== Human INA-6 myeloma cell lysate proteins captured by biotinylated alkaloid probe BG138 versus plain streptavidin beads ==

INA-6 multiple myeloma cell lysate was exposed to streptavidin beads loaded with a biotin-tagged naphthylisoquinoline alkaloid probe (BG138) or to empty control beads, and bound proteins were identified by mass spectrometry. These probes were used to look for cellular targets of ancistrocladinium A, a plant alkaloid studied as an anti-myeloma agent. The source does not specify which derivative the probe code denotes.

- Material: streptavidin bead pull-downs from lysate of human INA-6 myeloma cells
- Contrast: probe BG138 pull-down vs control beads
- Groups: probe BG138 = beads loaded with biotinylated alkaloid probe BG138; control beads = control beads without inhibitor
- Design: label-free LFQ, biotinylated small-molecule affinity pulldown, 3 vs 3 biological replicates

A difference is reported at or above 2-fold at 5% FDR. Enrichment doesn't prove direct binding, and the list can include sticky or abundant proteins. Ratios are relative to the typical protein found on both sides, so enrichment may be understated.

Of 1323 proteins tested, 65 were enriched.

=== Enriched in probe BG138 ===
- A-kinase anchor protein 8 (AKAP8)	140×, 3/3 agree
- Protein transport protein sec16 (SEC16A)	59×, 3/3 agree
- Heterogeneous nuclear ribonucleoprotein U-like protein 1 (HNRNPUL1)	56×, 3/3 agree
- Heterogeneous nuclear ribonucleoprotein D-like (HNRNPDL)	33×, 3/3 agree
- BAG family molecular chaperone regulator 4 (BAG4)	30×, 2/2 agree
- A-kinase anchor protein 8-like (AKAP8L)	24×, 3/3 agree
- Protein SEC13 homolog (SEC13)	16×, 3/3 agree
- Heterogeneous nuclear ribonucleoprotein U-like protein 2 (HNRNPUL2)	12×, 3/3 agree
- Heterogeneous nuclear ribonucleoprotein A/B (HNRNPAB)	11×, 3/3 agree
- Far upstream element-binding protein 2 (KHSRP)	8.8×, 3/3 agree
- Heterogeneous nuclear ribonucleoprotein H3 (HNRNPH3)	8.6×, 3/3 agree
- Heterogeneous nuclear ribonucleoprotein D0 (HNRNPD)	8.4×, 3/3 agree
- TATA-binding protein-associated factor 2N (TAF15)	5.8×, 3/3 agree
- Trinucleotide repeat-containing gene 6A protein (TNRC6A)	5.4×, 3/3 agree
- RNA-binding protein 38 (RBM38/RBM24)	4.6×, 2/2 agree
- CDKN2AIP N-terminal-like protein (CDKN2AIPNL)	4.6×, 2/2 agree
- Far upstream element-binding protein 1 (FUBP1)	4.5×, 3/3 agree
- Heterogeneous nuclear ribonucleoprotein F (HNRNPF)	4.4×, 3/3 agree
- Y-box-binding protein 3 (YBX3)	4.4×, 3/3 agree
- Heterogeneous nuclear ribonucleoprotein H (HNRNPH1)	4.4×, 3/3 agree
- Zinc finger protein 609 (ZNF609)	4.2×, 3/3 agree
- RNA-binding protein EWS (EWSR1)	4.1×, 3/3 agree
- RNA-binding protein Musashi homolog 2 (MSI2)	4.1×, 3/3 agree
- Trinucleotide repeat-containing gene 6B protein (TNRC6B)	4.1×, 3/3 agree
- YTH domain-containing family protein 1 (YTHDF1)	4×, 3/3 agree
- RNA-binding protein FUS (FUS)	3.9×, 3/3 agree
- DAZ-associated protein 1 (DAZAP1)	3.8×, 3/3 agree
- Large ribosomal subunit protein mL50 (MRPL50)	3.7×, 3/3 agree
- Heterogeneous nuclear ribonucleoprotein H2 (HNRNPH2)	3.6×, 3/3 agree
- Large ribosomal subunit protein mL49 (MRPL49)	3.5×, 3/3 agree
- YTH domain-containing family protein 2 (YTHDF2)	3.4×, 3/3 agree
- Y-box-binding protein 1 (YBX1)	3.2×, 3/3 agree
- Protein LSM14 homolog A (LSM14A)	3.2×, 3/3 agree
- Peroxiredoxin-1 (PRDX1)	3.1×, 3/3 agree
- Heterogeneous nuclear ribonucleoprotein Q (SYNCRIP)	3×, 3/3 agree
- Ubiquitin-associated protein 2-like (UBAP2L)	2.9×, 3/3 agree
- Protein transport protein Sec23B (SEC23B)	2.9×, 3/3 agree
- Serine/arginine-rich splicing factor 9 (SRSF9)	2.9×, 3/3 agree
- U1 small nuclear ribonucleoprotein C (SNRPC)	2.8×, 3/3 agree
- Protein argonaute-2 (AGO2)	2.8×, 3/3 agree
- Transcriptional activator protein Pur-alpha (PURA)	2.8×, 3/3 agree
- KH domain-containing, RNA-binding, signal transduction-associated protein 1 (KHDRBS1)	2.8×, 3/3 agree
- CD44 antigen (CD44)	2.7×, 3/3 agree
- Ubiquitin-associated protein 2 (UBAP2)	2.7×, 3/3 agree
- Probable ATP-dependent RNA helicase DDX17 (DDX17)	2.6×, 3/3 agree
- RNA-binding protein 14 (RBM14)	2.6×, 3/3 agree
- 5'-3' exoribonuclease 2 (XRN2)	2.6×, 3/3 agree
- Bone marrow stromal antigen 2 (BST2)	2.5×, 3/3 agree
- Small ribosomal subunit protein eS12 (RPS12)	2.5×, 3/3 agree
- Cell adhesion molecule 1 (CADM1)	2.5×, 3/3 agree
- RNA-binding protein 8A (RBM8A)	2.5×, 3/3 agree
- Splicing factor 1 (SF1)	2.4×, 3/3 agree
- SWI/SNF-related matrix-associated actin-dependent regulator of chromatin subfamily E member 1 (SMARCE1)	2.4×, 3/3 agree
- Heterogeneous nuclear ribonucleoproteins A2/B1 (HNRNPA2B1)	2.4×, 3/3 agree
- ELAV-like protein 1 (ELAVL1)	2.4×, 3/3 agree
- Serine/arginine-rich splicing factor 3 (SRSF3)	2.4×, 3/3 agree
- Serine/arginine-rich splicing factor 1 (SRSF1)	2.4×, 3/3 agree
- Heterogeneous nuclear ribonucleoprotein A1 (HNRNPA1/HNRNPA1L2)	2.3×, 3/3 agree
- Small ribosomal subunit protein eS21 (RPS21)	2.2×, 3/3 agree
- Heterogeneous nuclear ribonucleoprotein K (HNRNPK)	2.1×, 3/3 agree
- Protein mago nashi homolog 2 (MAGOHB)	2.1×, 3/3 agree
- Interferon regulatory factor 4 (IRF4)	2×, 3/3 agree
- Heterogeneous nuclear ribonucleoprotein A3 (HNRNPA3)	2×, 3/3 agree
- BolA-like protein 2 (BOLA2)	2×, 3/3 agree
- RNA-binding protein 4 (RBM4)	2×, 3/3 agree

Enriched proteins include AKAP8 and AKAP8L, HNRNPUL1 and HNRNPUL2, several hnRNPs (D, DL, A/B, H, F, K), and the FET proteins FUS, EWSR1 and TAF15. SEC16A and SEC13, two components of ER exit sites, are also retained. Hits from a lysate pull-down can include indirect partners bound through RNA or protein complexes.